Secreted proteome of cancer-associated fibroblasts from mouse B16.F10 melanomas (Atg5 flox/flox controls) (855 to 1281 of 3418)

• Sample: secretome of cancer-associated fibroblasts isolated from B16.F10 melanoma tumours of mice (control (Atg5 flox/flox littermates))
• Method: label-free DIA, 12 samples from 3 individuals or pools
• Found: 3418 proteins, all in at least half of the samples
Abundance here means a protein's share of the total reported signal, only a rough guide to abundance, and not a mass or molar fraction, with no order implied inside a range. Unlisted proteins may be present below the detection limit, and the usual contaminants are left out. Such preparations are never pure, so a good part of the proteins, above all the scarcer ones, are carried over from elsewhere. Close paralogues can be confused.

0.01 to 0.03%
Aacs; Aco1; Acy1; Adam10; Adamts4; Adrm1; Adss2; Agfg1; Ak1; Ak3; Akap9; Aldh16a1; Aldh1l2; Aldh7a1; Aldh9a1; Amdhd2; Angptl2; Ap1m1; Ap3b1.
Aplp2; Arf3/Arf1; Arhgap1; Arl3; Arpp19; Asah1; Atp1b3; Atp5f1a; Atp5f1b; Atp6v1g1; Atrnl1; Atxn2l; Azgp1; B4galt5; Bcap31; Bclaf1; Btf3l4; Bub3; C1s1.
Cadm1; Cald1; Cant1; Capn2; Cat; Cbx1; Cd9; Cdc42; Chd4; Chid1; Chmp4b; Chordc1; Clns1a; Cmpk1; Colgalt1; Copg1; Cops2; Cops3; Coro1b.
Coro7; Cox5a; Crkl; Cse1l; Csnk2a1; Cstf1; Ctbp2; Cth; Cul1; Cul3; Cyfip1; Cyfip2/Cyfip1; Dbnl; Dctn1; Dctn3; Ddx17; Ddx21; Ddx3x; Ddx3y/Ddx3x.
Dhx9; Dip2b; Dnaja1; Dnajb11; Dnph1; Dnttip2; Dpp3; Dst; Dstn; Dtd1; Dync1li1; Ehd1; Eif1; Eif3e; Eif3l; Eif3m; Elavl1; Elob; Enah.
Eng; ENSEMBL:ENSBTAP00000024462; Ero1a; Ezr; Farsb; Fbl; Fbxo2; Fh; Fkbp2; Fuom; Fxn; Gbe1; Gdf15; Get3; Glul; Gmfb; Gmps; Gnai2; Golga4.
Golm1; Gpd1; Gpx1; Gspt2/Gspt1; Gss; H1-3; Hcfc1; Hk1; Hmgn5; Hnrnpr; Hspa13; Idh3a; Ifitm3; Ifnar2; Igf2r; Ilf2; Ilf3; Ipo9; Isg15.
Ist1; Jade3; Kif23; Kif5b; Kpna4; Ktn1; Lactb2; Lgmn; Lipa; Lonp1; Loxl3; Lrp1; Lsm7; Lsm8; Ltbp3; Ltbp4; Luc7l2; Lypla1; Lyplal1.
Man2b1; Manba; Mapk3; Mapt; Mat2a; Matr3; Memo1; Mgat5; Mical1; Mix23; Mlana; Mmp14; Mri1; Mvb12b; Mvp; Myl12b; Naa50; Naalad2; Naga.
Ncstn; Ndrg1; Necap2; Nectin2; Nedd4; Nes; Neu1; Nfu1; Nherf1; Nmt1; Nqo1; Nrdc; Nt5c2; Nudc; Nudt21; Nudt5; Nup93; Ociad1; P4ha2.
Pawr; Pcdhgb2; Pepd; Pfkl; Pgm2; Plcb3; Pls3; Ppil1; Ppm1b; Ppp1r11; Ppp1r14b; Ppt1; Ppt2; Prkar1a; Prmt1; Prmt5; Prss23; Psmc2; Psmd12.
Psmd13; Psmd2; Psmd3; Psmd7; Ptpa; Ptpn6; Ptprs; Qars1; Racgap1; Rap1a/Rap1b; Rbbp7; Rbx1; Reck; Rexo2; Rnf13; Rnh1; Rnpep; Rpia; Rpl37.
Rpl9; Rsl1d1; RTRAF; Ruvbl1; Safb; Sdf2l1; Sec23a; Sec24c; Sema3b; Septin11; Septin8; Sf1; Sf3a1; Sf3a2; Sf3b1; Sh3bgrl; Sh3bgrl3; Sh3gl1; Skp1.
Smc1a; Smpd1; Snrnp200; Snrnp70; Snrpa; Snrpa1; Snrpe; Snu13; Snx6; Spg21; Srp9; Srrm2; Srrt; Srsf6; Ssrp1; St3gal6; Sub1; Sugt1; Sumo1.
Supt16h; Supt5h; Szrd1; Taf15; Tbc1d15; Tbcb; Tcof1; Tfpi; Thbs1; Thop1; Tma7; Tnpo1; Tpd52; Tpd52l2; Tpm2; Tra2a; Trmt112; Trnt1; Tsg101.
Tsn; Tspan9; Tubb2a/Tubb2b; Txndc12; Txndc5; U2af1; Ube2v2; Ube3a; Ubl4a; Ubqln1; Ubr4; Uchl1; Uchl5; Upf1; Utrn; Uxs1; Vapa; Vasn; Vegfa.
Vwa5a; Xpo1; Yap1; Ybx3; Znf207.

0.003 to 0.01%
Abcf1; Acaa2; Adk; Aifm1; Aldh2; Ass1; B3glct; Bzw1; Canx; Cbx5; Ccar1; Cdc42bpb; Ciao1; Cltb; Cmas; Cndp2; Cnpy2; Col16a1; Cops7a; Crk; Csad; Cstf2; Ctso; Ddx1.
Ddx6; Dis3; Dld; Dnm2; Dynll1; Eci1; Ecpas; Eogt; Fermt2; Flii; Fuca1; Gapvd1; Gask1b; Gatad2b; Gclc; Glmp; Gpt; Grb2; Grhpr; Gtf2e1; Gys1; Hibadh; Hint2; Hsph1.
Htra2; Itm2b; Kiaa0319l; Larp1; Lrrc47; Lrrc59; Lsm12; Lypla2; Macroh2a1; Map1b; Mcam; Metrn; Mgll; Mthfd2; Napa; Ncam1; Nolc1; Npc1; Npm3; Nup205; Oaf; Ostf1; P10404 (MLV-related proviral Env polyprotein); Pak3/Pak2.
Parp1; Pbdc1; Pdcd10; Pdlim5; Pfdn4; Pfkp; Pianp; Plaa; Pld3; Pnp; Ppm1g; Ppp1ca/Ppp1cb/Ppp1cc; Ppp1r12a; Prdx5; Prkaa1; Psmd8; Psme2; Rangap1; Rap2b; Rhoc; Rsu1; Sae1; Scp2; Sec23ip.
Selenof; Sema4b; Sil1; Slc25a4/Slc25a5; Snx12; Src; St6gal1; Timm9; Tmem106b; Top1; Txndc17; Ube2g2; Ube2z; Uchl3; Vbp1; Vps36; Wasf2; Wdfy1; Xrcc5; Xrn2; Zc3hav1; Zpr1.